**Human HS980 embryonic stem cells: embryoid body differentiation versus undifferentiated cells (1 to 266 of 3203)**

HS980 human embryonic stem cells grown in the defined medium NutriStem were compared with embryoid bodies made from them. The embryoid bodies spent 3 days as floating aggregates and then 6 days attached to gelatin in serum-containing MEM. This undirected protocol lets pluripotent cells drift toward a mixture of early lineages.

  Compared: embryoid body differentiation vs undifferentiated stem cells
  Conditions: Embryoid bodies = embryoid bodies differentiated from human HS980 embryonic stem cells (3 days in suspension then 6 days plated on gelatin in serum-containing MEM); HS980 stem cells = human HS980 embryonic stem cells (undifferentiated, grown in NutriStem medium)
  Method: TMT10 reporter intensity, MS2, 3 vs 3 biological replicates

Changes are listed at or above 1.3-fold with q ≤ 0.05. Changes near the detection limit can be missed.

Of 8913 proteins compared, 1666 were higher and 1537 lower in “Embryoid bodies” than in “HS980 stem cells”.

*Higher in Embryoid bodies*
  Protein S100-P (S100P)  11x, 3/3 agree
  Integrin beta-6 (ITGB6)  10x, 3/3 agree
  V-set domain-containing T-cell activation inhibitor 1 (VTCN1)  8.2x, 3/3 agree
  Homeodomain-only protein (HOPX)  7.7x, 3/3 agree
  Peroxisome proliferator-activated receptor gamma coactivator-related protein 1 (PPRC1)  7.1x, 3/3 agree
  Zinc finger protein 852 (ZNF852)  5.9x, 3/3 agree
  Ras-related protein Rab-7L1 (RAB29)  5.8x, 3/3 agree
  Leucine-rich repeat neuronal protein 4 (LRRN4)  5.8x, 3/3 agree
  Tetratricopeptide repeat protein 31 (TTC31)  5.8x, 3/3 agree
  Hyaluronan and proteoglycan link protein 1 (HAPLN1)  5.7x, 3/3 agree
  Phospholipid phosphatase-related protein type 3 (PLPPR3)  5.4x, 3/3 agree
  3 beta-hydroxysteroid dehydrogenase/Delta 5-->4-isomerase type 1 (HSD3B1)  5.3x, 3/3 agree
  Protein Wnt-6 (WNT6)  5.3x, 3/3 agree
  Neuroblast differentiation-associated protein AHNAK (AHNAK)  5.2x, 3/3 agree
  Ras-related protein Rab-25 (RAB25)  5.2x, 3/3 agree
  Gastrin/cholecystokinin type B receptor (CCKBR)  5.1x, 3/3 agree
  Rho-related GTP-binding protein RhoU (RHOU)  5.1x, 3/3 agree
  Tumor necrosis factor receptor superfamily member 1B (TNFRSF1B)  5x, 3/3 agree
  Transcription factor Sp6 (SP6)  5x, 3/3 agree
  Pleiotrophin (PTN)  5x, 3/3 agree
  EMILIN-2 (EMILIN2)  5x, 3/3 agree
  Plastin-2 (LCP1)  4.9x, 3/3 agree
  Glutamyl aminopeptidase (ENPEP)  4.7x, 3/3 agree
  Keratin, type I cytoskeletal 19 (KRT19)  4.7x, 3/3 agree
  Protein wntless homolog (WLS)  4.7x, 3/3 agree
  Endogenous retrovirus group V member 1 Env polyprotein (ERVV-1/ERVV-2)  4.5x, 3/3 agree
  Vesicle-associated membrane protein 8 (VAMP8)  4.5x, 3/3 agree
  T-box transcription factor TBX3 (TBX3)  4.4x, 3/3 agree
  Insulin-like growth factor-binding protein 5 (IGFBP5)  4.4x, 3/3 agree
  Annexin A8-like protein 1 (ANXA8L1/ANXA8)  4.4x, 3/3 agree
  Desmoplakin (DSP)  4.4x, 3/3 agree
  Neurotrypsin (PRSS12)  4.4x, 3/3 agree
  cGMP-inhibited 3',5'-cyclic phosphodiesterase 3A (PDE3A)  4.4x, 3/3 agree
  15-hydroxyprostaglandin dehydrogenase [NAD(+)] (HPGD)  4.4x, 3/3 agree
  Actin filament-associated protein 1-like 2 (AFAP1L2)  4.3x, 3/3 agree
  Protein FAM110B (FAM110B)  4.3x, 3/3 agree
  Rho GDP-dissociation inhibitor 2 (ARHGDIB)  4.3x, 3/3 agree
  KN motif and ankyrin repeat domain-containing protein 4 (KANK4)  4.2x, 3/3 agree
  Perilipin-2 (PLIN2)  4.2x, 3/3 agree
  Proline-rich protein 15 (PRR15)  4.2x, 3/3 agree
  Protein S100-A11 (S100A11)  4.1x, 3/3 agree
  Actin filament-associated protein 1-like 1 (AFAP1L1)  4.1x, 3/3 agree
  Short transient receptor potential channel 4 (TRPC4)  4.1x, 3/3 agree
  Plasma membrane calcium-transporting ATPase 3 (ATP2B3)  4.1x, 3/3 agree
  Annexin A3 (ANXA3)  4.1x, 3/3 agree
  Lumican (LUM)  4x, 3/3 agree
  Collagen alpha-1(XXII) chain (COL22A1)  4x, 3/3 agree
  V-type proton ATPase subunit C 2 (ATP6V1C2)  3.9x, 3/3 agree
  Insulin-like growth factor 2 (IGF2)  3.9x, 3/3 agree
  Fibulin-1 (FBLN1)  3.9x, 3/3 agree
  Cadherin-5 (CDH5)  3.9x, 3/3 agree
  Phospholipase A2, membrane associated (PLA2G2A)  3.9x, 3/3 agree
  X antigen family member 2 (XAGE2)  3.8x, 3/3 agree
  Keratin, type II cytoskeletal 7 (KRT7)  3.8x, 3/3 agree
  6-pyruvoyl tetrahydrobiopterin synthase (PTS)  3.8x, 3/3 agree
  Collagen and calcium-binding EGF domain-containing protein 1 (CCBE1)  3.8x, 3/3 agree
  Tetraspanin-15 (TSPAN15)  3.8x, 3/3 agree
  Rho GTPase-activating protein 29 (ARHGAP29)  3.8x, 3/3 agree
  Solute carrier organic anion transporter family member 2A1 (SLCO2A1)  3.8x, 3/3 agree
  Aromatase (CYP19A1)  3.8x, 3/3 agree
  Steryl-sulfatase (STS)  3.8x, 3/3 agree
  Protogenin (PRTG)  3.7x, 3/3 agree
  Chloride intracellular channel protein 3 (CLIC3)  3.7x, 3/3 agree
  CD99 antigen (CD99)  3.7x, 3/3 agree
  Insulin-like growth factor-binding protein 3 (IGFBP3)  3.7x, 3/3 agree
  Low-density lipoprotein receptor-related protein 2 (LRP2)  3.7x, 3/3 agree
  Tumor-associated calcium signal transducer 2 (TACSTD2)  3.7x, 3/3 agree
  Follistatin (FST)  3.6x, 3/3 agree
  START domain-containing protein 10 (STARD10)  3.6x, 3/3 agree
  Cartilage oligomeric matrix protein (COMP)  3.6x, 3/3 agree
  Cathepsin L2 (CTSV)  3.6x, 3/3 agree
  CCAAT/enhancer-binding protein alpha (CEBPA)  3.6x, 3/3 agree
  Fidgetin-like protein 2 (FIGNL2)  3.6x, 3/3 agree
  Programmed cell death 1 ligand 1 (CD274)  3.6x, 3/3 agree
  Noggin (NOG)  3.6x, 3/3 agree
  Tumor protein D53 (TPD52L1)  3.6x, 3/3 agree
  Endothelial transcription factor GATA-2 (GATA2)  3.6x, 3/3 agree
  Collectin-12 (COLEC12)  3.5x, 3/3 agree
  Glycoprotein hormones alpha chain (CGA)  3.5x, 3/3 agree
  Lipoprotein lipase (LPL)  3.5x, 3/3 agree
  Erythrocyte membrane protein band 4.1 like 3 (EPB41L3)  3.5x, 3/3 agree
  EF-hand domain-containing protein D1 (EFHD1)  3.5x, 3/3 agree
  Broad substrate specificity ATP-binding cassette transporter ABCG2 (ABCG2)  3.5x, 3/3 agree
  SWI/SNF-related matrix-associated actin-dependent regulator of chromatin subfamily A member 2 (SMARCA2)  3.5x, 3/3 agree
  Alpha-(1,6)-fucosyltransferase (FUT8)  3.4x, 3/3 agree
  Protein FAM107B (FAM107B)  3.4x, 3/3 agree
  Gamma-aminobutyric acid receptor subunit pi (GABRP)  3.4x, 3/3 agree
  72 kDa type IV collagenase (MMP2)  3.4x, 3/3 agree
  Proline-serine-threonine phosphatase-interacting protein 2 (PSTPIP2)  3.4x, 3/3 agree
  Stomatin (STOM)  3.4x, 3/3 agree
  Dolichyl pyrophosphate Glc1Man9GlcNAc2 alpha-1,3-glucosyltransferase (ALG8)  3.4x, 3/3 agree
  Gamma-interferon-inducible protein 16 (IFI16)  3.4x, 3/3 agree
  Fibrillin-2 (FBN2)  3.4x, 3/3 agree
  FRAS1-related extracellular matrix protein 2 (FREM2)  3.4x, 3/3 agree
  Interferon-induced GTP-binding protein Mx1 (MX1)  3.4x, 3/3 agree
  Growth arrest-specific protein 1 (GAS1)  3.3x, 3/3 agree
  Nectin-4 (NECTIN4)  3.3x, 3/3 agree
  SH3 domain-containing kinase-binding protein 1 (SH3KBP1)  3.3x, 3/3 agree
  BTB/POZ domain-containing protein 8 (BTBD8)  3.3x, 3/3 agree
  CMP-N-acetylneuraminate-beta-galactosamide-alpha-2,3-sialyltransferase 1 (ST3GAL1)  3.3x, 3/3 agree
  Olfactomedin-like protein 3 (OLFML3)  3.3x, 3/3 agree
  Keratin, type II cytoskeletal 8 (KRT8)  3.3x, 3/3 agree
  Forkhead box protein N3 (FOXN3)  3.3x, 3/3 agree
  Glutathione S-transferase A4 (GSTA4)  3.3x, 3/3 agree
  Insulin-like growth factor-binding protein 7 (IGFBP7)  3.3x, 3/3 agree
  Carbonic anhydrase 3 (CA3)  3.3x, 3/3 agree
  Calpain-6 (CAPN6)  3.3x, 3/3 agree
  Epithelial-stromal interaction protein 1 (EPSTI1)  3.3x, 3/3 agree
  WAS/WASL-interacting protein family member 1 (WIPF1)  3.2x, 3/3 agree
  Immunoglobulin superfamily member 3 (IGSF3)  3.2x, 3/3 agree
  Protein S100-A13 (S100A13)  3.2x, 3/3 agree
  Cyclic GMP-AMP phosphodiesterase SMPDL3A (SMPDL3A)  3.2x, 3/3 agree
  Beta-chimaerin (CHN2)  3.2x, 3/3 agree
  BTB/POZ domain-containing protein KCTD12 (KCTD12)  3.2x, 3/3 agree
  Galectin-3 (LGALS3)  3.2x, 3/3 agree
  Transcription factor AP-2-alpha (TFAP2A)  3.2x, 3/3 agree
  SH3 domain-binding protein 5 (SH3BP5)  3.2x, 3/3 agree
  Latrophilin-3 (ADGRL3)  3.2x, 3/3 agree
  Kalirin (KALRN)  3.2x, 3/3 agree
  Prostatic acid phosphatase (ACP3)  3.2x, 3/3 agree
  Procathepsin L (CTSL)  3.2x, 3/3 agree
  Homeobox protein DLX-3 (DLX3)  3.1x, 3/3 agree
  Sushi, von Willebrand factor type A, EGF and pentraxin domain-containing protein 1 (SVEP1)  3.1x, 3/3 agree
  Ecto-ADP-ribosyltransferase 4 (ART4)  3.1x, 3/3 agree
  Homeobox protein MSX-2 (MSX2)  3.1x, 3/3 agree
  Unconventional myosin-Vb (MYO5B)  3.1x, 3/3 agree
  Myb/SANT-like DNA-binding domain-containing protein 3 (MSANTD3)  3.1x, 3/3 agree
  Fructose-1,6-bisphosphatase 1 (FBP1)  3.1x, 3/3 agree
  Annexin A4 (ANXA4)  3.1x, 3/3 agree
  Transmembrane and coiled-coil domain protein 3 (TMCC3)  3.1x, 3/3 agree
  Cholesterol side-chain cleavage enzyme, mitochondrial (CYP11A1)  3.1x, 3/3 agree
  Plakophilin-2 (PKP2)  3.1x, 3/3 agree
  Sodium/calcium exchanger 1 (SLC8A1)  3.1x, 3/3 agree

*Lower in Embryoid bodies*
  Homeobox protein NANOG (NANOG/NANOGP1/NANOGP8)  16x, 3/3 agree
  Indoleamine 2,3-dioxygenase 1 (IDO1)  6.6x, 3/3 agree
  Forkhead box protein D3 (FOXD3)  5.8x, 3/3 agree
  POU domain, class 5, transcription factor 1 (POU5F1)  5.2x, 3/3 agree
  Metallothionein-1F (MT1F)  5.1x, 3/3 agree
  Metallothionein-1H (MT1H)  4.9x, 3/3 agree
  PR domain zinc finger protein 14 (PRDM14)  4.8x, 3/3 agree
  Tumor necrosis factor receptor superfamily member 8 (TNFRSF8)  4.5x, 3/3 agree
  Acyl-CoA 6-desaturase (FADS2)  4.3x, 3/3 agree
  Transcription elongation factor A protein-like 2 (TCEAL2)  4x, 3/3 agree
  Fibroblast growth factor-binding protein 3 (FGFBP3)  4x, 3/3 agree
  Afamin (AFM)  3.9x, 3/3 agree
  Tyrosine-protein kinase Lck (LCK)  3.9x, 3/3 agree
  Visinin-like protein 1 (VSNL1)  3.9x, 3/3 agree
  LIM domain-containing protein 2 (LIMD2)  3.9x, 3/3 agree
  DNA (cytosine-5)-methyltransferase 3B (DNMT3B)  3.8x, 3/3 agree
  Zinc finger protein ZIC 3 (ZIC3/ZIC1)  3.6x, 3/3 agree
  Sodium/potassium-transporting ATPase subunit alpha-2 (ATP1A2)  3.6x, 3/3 agree
  Hydroxymethylglutaryl-CoA synthase, cytoplasmic (HMGCS1)  3.6x, 3/3 agree
  M-phase phosphoprotein 9 (MPHOSPH9)  3.6x, 3/3 agree
  Transcription factor SOX-2 (SOX2)  3.5x, 3/3 agree
  Choline-phosphate cytidylyltransferase B (PCYT1B)  3.5x, 3/3 agree
  Androgen receptor (AR)  3.4x, 3/3 agree
  Neuromodulin (GAP43)  3.4x, 3/3 agree
  Sodium-coupled neutral amino acid transporter 5 (SLC38A5)  3.4x, 3/3 agree
  Adenylate kinase 4, mitochondrial (AK4)  3.4x, 3/3 agree
  Glycoprotein M6B (GPM6B)  3.3x, 3/3 agree
  Gamma-synuclein (SNCG)  3.3x, 3/3 agree
  Synaptotagmin-2 (SYT2)  3.3x, 3/3 agree
  Ferritin light chain (FTL)  3.3x, 3/3 agree
  CaM kinase-like vesicle-associated protein (CAMKV)  3.3x, 3/3 agree
  DDB1- and CUL4-associated factor 12-like protein 1 (DCAF12L1)  3.2x, 3/3 agree
  Developmental pluripotency-associated protein 4 (DPPA4)  3.2x, 3/3 agree
  Glutamine--fructose-6-phosphate aminotransferase [isomerizing] 2 (GFPT2)  3.2x, 3/3 agree
  Vertnin (VRTN)  3.2x, 3/3 agree
  Mitochondrial import receptor subunit TOM5 homolog (TOMM5)  3.1x, 3/3 agree
  Stearoyl-CoA desaturase (SCD)  3.1x, 3/3 agree
  M-phase-specific PLK1-interacting protein (MPLKIP)  3.1x, 3/3 agree
  MAPK regulated corepressor interacting protein 2 (MCRIP2)  3.1x, 3/3 agree
  Phorbol-12-myristate-13-acetate-induced protein 1 (PMAIP1)  3.1x, 3/3 agree
  Lysosomal-associated transmembrane protein 4B (LAPTM4B)  3.1x, 3/3 agree
  Ubiquitin-conjugating enzyme E2 S (UBE2S)  3x, 3/3 agree
  Alpha-1-acid glycoprotein 1 (ORM1)  3x, 3/3 agree
  Protein Jumonji (JARID2)  3x, 3/3 agree
  Ran-binding protein 10 (RANBP10)  2.9x, 3/3 agree
  Glypican-4 (GPC4)  2.9x, 3/3 agree
  Zinc finger C4H2 domain-containing protein (ZC4H2)  2.9x, 3/3 agree
  Cell division cycle-associated 7-like protein (CDCA7L)  2.8x, 3/3 agree
  Noelin-2 (OLFM2)  2.8x, 3/3 agree
  FXYD domain-containing ion transport regulator 7 (FXYD7)  2.8x, 3/3 agree
  Sodium channel and clathrin linker 1 (SCLT1)  2.8x, 3/3 agree
  Frizzled-7 (FZD7)  2.8x, 3/3 agree
  Tubulin polyglutamylase complex subunit 2 (TPGS2)  2.8x, 3/3 agree
  Sodium- and chloride-dependent creatine transporter 1 (SLC6A8)  2.8x, 3/3 agree
  Zinc finger and BTB domain-containing protein 3 (ZBTB3)  2.8x, 3/3 agree
  Fibroblast growth factor receptor 4 (FGFR4)  2.8x, 3/3 agree
  DnaJ homolog subfamily B member 5 (DNAJB5)  2.7x, 3/3 agree
  Rho guanine nucleotide exchange factor 9 (ARHGEF9)  2.7x, 3/3 agree
  DNA-binding protein inhibitor ID-1 (ID1)  2.7x, 3/3 agree
  Mid1-interacting protein 1 (MID1IP1)  2.7x, 3/3 agree
  Receptor-type tyrosine-protein phosphatase zeta (PTPRZ1)  2.7x, 3/3 agree
  Secreted frizzled-related protein 2 (SFRP2)  2.7x, 3/3 agree
  Rho GTPase-activating protein 19 (ARHGAP19)  2.7x, 3/3 agree
  Proline-rich protein 36 (PRR36)  2.7x, 3/3 agree
  Calbindin (CALB1)  2.7x, 3/3 agree
  Lanosterol 14-alpha demethylase (CYP51A1)  2.7x, 3/3 agree
  Synaptic vesicle membrane protein VAT-1 homolog-like (VAT1L)  2.7x, 3/3 agree
  Synaptotagmin-1 (SYT1)  2.7x, 3/3 agree
  Alpha-1B-glycoprotein (A1BG)  2.7x, 3/3 agree
  GrpE protein homolog 2, mitochondrial (GRPEL2)  2.7x, 3/3 agree
  Lymphoid-specific helicase (HELLS)  2.6x, 3/3 agree
  Zinc finger and SCAN domain-containing protein 10 (ZSCAN10)  2.6x, 3/3 agree
  Protein Cripto (CRIPTO/CRIPTO3)  2.6x, 3/3 agree
  Protocadherin-1 (PCDH1)  2.6x, 3/3 agree
  Mitotic spindle assembly checkpoint protein MAD2B (MAD2L2)  2.6x, 3/3 agree
  Leukocyte cell-derived chemotaxin 1 (CNMD)  2.6x, 3/3 agree
  Alpha-synuclein (SNCA)  2.6x, 3/3 agree
  Sal-like protein 2 (SALL2)  2.6x, 3/3 agree
  DNA topoisomerase 2-alpha (TOP2A)  2.6x, 3/3 agree
  Anosmin-1 (ANOS1)  2.6x, 3/3 agree
  Beta-adducin (ADD2)  2.5x, 3/3 agree
  Protein FAM124A (FAM124A)  2.5x, 3/3 agree
  Acyl-CoA (8-3)-desaturase (FADS1)  2.5x, 3/3 agree
  G patch domain-containing protein 4 (GPATCH4)  2.5x, 3/3 agree
  Neuronal acetylcholine receptor subunit alpha-5 (CHRNA5)  2.5x, 3/3 agree
  Peroxisomal sarcosine oxidase (PIPOX)  2.5x, 3/3 agree
  Zinc finger and BTB domain-containing protein 24 (ZBTB24)  2.5x, 3/3 agree
  Leucine-rich alpha-2-glycoprotein (LRG1)  2.4x, 3/3 agree
  Choline/ethanolamine transporter FLVCR1 (FLVCR1)  2.4x, 3/3 agree
  Alkaline phosphatase, tissue-nonspecific isozyme (ALPL)  2.4x, 3/3 agree
  G-protein coupled receptor-associated sorting protein 2 (GPRASP2)  2.4x, 3/3 agree
  Nestin (NES)  2.4x, 3/3 agree
  Proto-oncogene vav (VAV1)  2.4x, 3/3 agree
  Synaptotagmin-6 (SYT6)  2.4x, 3/3 agree
  Serine/threonine-protein kinase DCLK1 (DCLK1)  2.4x, 3/3 agree
  Metallothionein-1X (MT1X)  2.4x, 3/3 agree
  CDKN2AIP N-terminal-like protein (CDKN2AIPNL)  2.4x, 3/3 agree
  Zinc finger protein 483 (ZNF483)  2.4x, 3/3 agree
  Vascular endothelial growth factor receptor 1 (FLT1)  2.4x, 3/3 agree
  Endogenous retrovirus group K3 member 1 (ERVK3-1)  2.4x, 3/3 agree
  Neurofilament medium polypeptide (NEFM)  2.4x, 3/3 agree
  Sodium/potassium-transporting ATPase subunit alpha-3 (ATP1A3)  2.4x, 3/3 agree
  PCNA-associated factor (PCLAF)  2.4x, 3/3 agree
  Transforming acidic coiled-coil-containing protein 3 (TACC3)  2.4x, 3/3 agree
  Alpha-1-antichymotrypsin (SERPINA3)  2.3x, 3/3 agree
  Proliferation marker protein Ki-67 (MKI67)  2.3x, 3/3 agree
  LINE-1 type transposase domain-containing protein 1 (L1TD1)  2.3x, 3/3 agree
  Paraneoplastic antigen-like protein 8A (PNMA8A)  2.3x, 3/3 agree
  Cyclic GMP-AMP synthase (CGAS)  2.3x, 3/3 agree
  FMR1-interacting protein NUFIP1 (NUFIP1)  2.3x, 3/3 agree
  Squalene synthase (FDFT1)  2.3x, 3/3 agree
  F-box only protein 5 (FBXO5)  2.3x, 3/3 agree
  Undifferentiated embryonic cell transcription factor 1 (UTF1)  2.3x, 3/3 agree
  Homeobox protein OTX2 (OTX2)  2.3x, 3/3 agree
  HLA class I histocompatibility antigen, A alpha chain (HLA-A)  2.3x, 3/3 agree
  Ras-related protein Rab-39B (RAB39B)  2.3x, 3/3 agree
  G protein-coupled receptor associated sorting protein 3 (GPRASP3)  2.3x, 3/3 agree
  Versican core protein (VCAN)  2.3x, 3/3 agree
  Polyhomeotic-like protein 1 (PHC1)  2.3x, 3/3 agree
  Lactadherin (MFGE8)  2.3x, 3/3 agree
  Polypeptide N-acetylgalactosaminyltransferase 16 (GALNT16)  2.3x, 3/3 agree
  Fatty acyl-CoA reductase 1 (FAR1)  2.3x, 3/3 agree
  PDZ domain-containing protein 4 (PDZD4)  2.2x, 3/3 agree
  HLA class I histocompatibility antigen, C alpha chain (HLA-C)  2.2x, 3/3 agree
  Serine/threonine-protein kinase PLK1 (PLK1)  2.2x, 3/3 agree
  Hyaluronan and proteoglycan link protein 3 (HAPLN3)  2.2x, 3/3 agree
  GPI-N-acetylgalactosamine transferase PGAP4 (PGAP4)  2.2x, 3/3 agree
  Ribosomal protein eL22-like (RPL22L1)  2.2x, 3/3 agree
  Importin subunit alpha-1 (KPNA2)  2.2x, 3/3 agree
  Serine/threonine-protein kinase pim-2 (PIM2)  2.2x, 3/3 agree
  Myeloid leukemia factor 1 (MLF1)  2.2x, 3/3 agree
  REST corepressor 2 (RCOR2)  2.2x, 3/3 agree
  Cell division control protein 6 homolog (CDC6)  2.2x, 3/3 agree

The core pluripotency factors NANOG, POU5F1, SOX2, PRDM14 and FOXD3, along with DNMT3B, fall in the embryoid bodies. Among the risers are trophoblast-associated proteins such as HSD3B1, VTCN1, S100P and ERVV-1, along with KRT19, HOPX and TBX3, consistent with a mix of emerging lineages. The two groups were also kept in different media, serum-free for the stem cells and serum-containing for the embryoid bodies, so some changes may reflect culture conditions.